Secreted proteins in culture filtrate of Pythium insidiosum grown at 25 °C

Pythium insidiosum is an oomycete, a fungus-like stramenopile, and unlike most oomycetes it infects humans and animals, causing the hard-to-treat disease pythiosis. A clinical isolate was grown for a week in Sabouraud dextrose broth at 25 °C. The hyphae were filtered off and the cell-free culture filtrate was concentrated to catalogue proteins released into the medium.

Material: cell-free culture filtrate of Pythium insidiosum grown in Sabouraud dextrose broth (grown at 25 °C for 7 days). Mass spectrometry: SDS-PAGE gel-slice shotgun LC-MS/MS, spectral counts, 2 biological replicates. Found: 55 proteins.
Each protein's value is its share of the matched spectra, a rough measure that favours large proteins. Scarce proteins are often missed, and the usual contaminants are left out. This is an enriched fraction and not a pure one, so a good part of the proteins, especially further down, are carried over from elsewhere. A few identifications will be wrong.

• P43SY_005952 (glucan 1,4-alpha-glucosidase) — 8.7%
• P43SY_010364 (Transglutaminase elicitor) — 6.6%
• P43SY_011123 (glucan 1,4-alpha-glucosidase) — 6.3%
• P43SY_010667 (Elicitin) — 5.6%
• P43SY_011632 (Apple domain-containing protein) — 5.4%
• P43SY_009662 (glucan endo-1,3-beta-D-glucosidase) — 4.8%
• ELI025 (Elicitin) — 4.8%
• P43SY_004664 (1,3-beta-glucanosyltransferase) — 3.9%
• P43SY_002586 (S1/P1 nuclease) — 3.8%
• P43SY_003511 (Elicitin) — 3.3%
• P43SY_005831 (Endoribonuclease L-PSP/chorismate mutase-like domain-containing protein) — 3.1%
• P43SY_011392 (Kazal-like domain-containing protein) — 2.5%
• P43SY_004455 (Hsp70-like protein) — 2.2%
• P43SY_009669 (CBM21 domain-containing protein) — 1.5%
• P43SY_010798 (Uncharacterized protein) — 1.5%
• P43SY_005440 (ACB domain-containing protein) — 1.4%
• P43SY_000986 (fructose-bisphosphate aldolase) — 1.4%
• P43SY_012040 (Glutathione S-transferase) — 1.3%
• P43SY_010081 (glucan endo-1,3-beta-D-glucosidase) — 1.2%
• P43SY_012118 (glucan endo-1,3-beta-D-glucosidase) — 1.1%
• P43SY_007886 (Endoribonuclease L-PSP/chorismate mutase-like domain-containing protein) — 1.1%
• P43SY_007673 (EGF-like domain-containing protein) — 0.97%
• P43SY_006843 (Expansin-like EG45 domain-containing protein) — 0.96%
• P43SY_006196 (Transaldolase) — 0.94%
• P43SY_005707 (alpha-glucosidase) — 0.92%
• P43SY_007105 (Glycoside hydrolase family 5 domain-containing protein) — 0.87%
• P43SY_007934 (Superoxide dismutase) — 0.84%
• P43SY_004859 (Uncharacterized protein) — 0.8%
• P43SY_008739 (Elicitin-like protein) — 0.72%
• P43SY_008208 (glucan endo-1,3-beta-D-glucosidase) — 0.67%
• P43SY_001684 (Chaperone dnaK) — 0.64%
• P43SY_006607 (Cytochrome c domain-containing protein) — 0.6%
• P43SY_007413 (Chaperone DnaK) — 0.58%, seen in 1 of 2
• P43SY_011551 (ADP-ribosylglycohydrolase) — 0.55%
• P43SY_006989 (Nuclear transport factor 2) — 0.5%
• P43SY_000639 (TRASH domain-containing protein) — 0.5%
• P43SY_006178 (Apple domain-containing protein) — 0.5%
• P43SY_010431 (Glyceraldehyde 3-phosphate dehydrogenase NAD(P) binding domain-containing protein) — 0.49%
• P43SY_001271 (Uncharacterized protein) — 0.46%
• P43SY_009144 (Peroxisomal ATPase PEX1) — 0.45%
• P43SY_005289 (Triosephosphate isomerase) — 0.45%
• P43SY_000292 (Glycoside hydrolase family 19 catalytic domain-containing protein) — 0.45%
• P43SY_008610 (Malate dehydrogenase) — 0.39%
• P43SY_006337 (glucan endo-1,3-beta-D-glucosidase) — 0.36%
• P43SY_003096 (Thioredoxin domain-containing protein) — 0.34%, seen in 1 of 2
• P43SY_005194 (glycerophosphodiester phosphodiesterase) — 0.31%
• P43SY_007558 (ADF-H domain-containing protein) — 0.29%, seen in 1 of 2
• P43SY_001114 (Mucin-like protein) — 0.26%
• P43SY_007086 (Glycoside hydrolase family 5 domain-containing protein) — 0.2%
• P43SY_003425 (4-hydroxyphenylpyruvate dioxygenase) — 0.19%, seen in 1 of 2
• P43SY_003512 (Elicitin) — 0.15%
• P43SY_007572 (cystathionine gamma-lyase) — 0.15%
• P43SY_005178 (protein-disulfide reductase) — 0.14%, seen in 1 of 2
• P43SY_000429 (Glycerol-3-phosphate dehydrogenase) — 0.14%, seen in 1 of 2
• P43SY_007431 (malate dehydrogenase) — 0.14%, seen in 1 of 2

The most abundant proteins are carbohydrate-active enzymes (glucan 1,4-alpha-glucosidases, endo-1,3-beta-glucanases, a 1,3-beta-glucanosyltransferase) together with several elicitins, the sterol-binding proteins typical of oomycete secretions. Cytosolic glycolytic enzymes such as glyceraldehyde-3-phosphate dehydrogenase, fructose-bisphosphate aldolase and triosephosphate isomerase are also present at lower levels. They may come from non-classical secretion or from some leakage from hyphae. Values are each protein's share of the spectra in the sample, not absolute amounts.